**Negatively charged metabolites in the cerebral cortex of young wild-type C57BL/6NJ mice (HILIC, negative ion mode)**

Cerebral cortex from perfused brains of 1-month-old male wild-type mice, used as controls in a study of Zmym2 heterozygous mutant mice, was extracted with 80% methanol and analysed by hydrophilic interaction chromatography with negative-mode mass spectrometry. This method captures organic acids, sugars and sugar phosphates, nucleotides and related anionic metabolites.

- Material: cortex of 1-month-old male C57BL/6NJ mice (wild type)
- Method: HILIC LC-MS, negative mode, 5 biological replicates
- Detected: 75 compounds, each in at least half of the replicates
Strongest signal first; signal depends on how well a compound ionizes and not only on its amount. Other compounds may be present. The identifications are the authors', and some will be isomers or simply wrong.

Rank,Name
1,Myo-inositol or Theophylline
2,Lactic acid
3,Hypoxanthine
4,Uridine
5,Erythronic acid or Threonic acid
6,Glutamic acid
7,Xanthine
8,Malic acid
9,Aspartic acid
10,Inosine
11,Uracil
12,Fumaric acid or Maleic acid
13,Citric acid or Isocitric acid
14,Pantothenic acid
15,Sorbitol
16,Ribitol
17,Adenine
18,Hexose phosphate
19,Guanosine
20,Pyruvic acid
21,Cytidine
22,2-Hydroxyglutaric acid
23,Glyceric acid
24,Succinic acid
25,N-Acetylglutamic acid
26,Hexose bisphosphate
27,cis-Aconitic acid
28,2-Hydroxyvaleric acid or 2-Hydroxyisovaleric acid
29,Pseudouridine
30,Hydroxybutyric acid or Hydroxyisobutyric acid
31,Pentose phosphate
32,Oxalic acid
33,Uric acid
34,Dihexose
35,Thymine
36,Glutathione disulfide
37,Erythrose 4-phosphate
38,4-Hydroxybenzaldehyde
39,Aminoadipic acid
40,Glutathione
41,2-Hydroxycaproic acid or 2-Hydroxyisocaproic acid
42,Xylose
43,Malonic acid
44,Homovanillic acid
45,AMP
46,2-Aminobutyric acid
47,Glycerol 3-phosphate
48,IMP
49,ATP
50,Propionic acid
51,Corticosterone
52,Adipic acid or Methylglutaric acid
53,2-Ketoisovaleric acid
54,Threitol
55,ADP
56,Suberic acid
57,UDP-galactose or UDP-glucose
58,4-Pyridoxic acid
59,Succinyladenosine
60,Sebacic acid
61,GDP
62,Cystathionine
63,GMP
64,Glucuronic acid
65,CMP
66,1-Methyluric acid
67,6-Phosphogluconic acid
68,UMP
69,2-Aminoheptanoic acid
70,"3,4-Dihydroxyphenylglycol"
71,Adenylosuccinic acid
72,N-Acetylcarnosine
73,FMN
74,Cysteinylglycine disulfide
75,dCMP

Myo-inositol, an abundant brain osmolyte, heads the list alongside lactate, glutamate, aspartate and tricarboxylic acid cycle intermediates such as malate, fumarate and citrate. Purine breakdown products hypoxanthine, xanthine and inosine rank high, which is typical of post-mortem brain where ATP is rapidly degraded; ATP itself sits below AMP.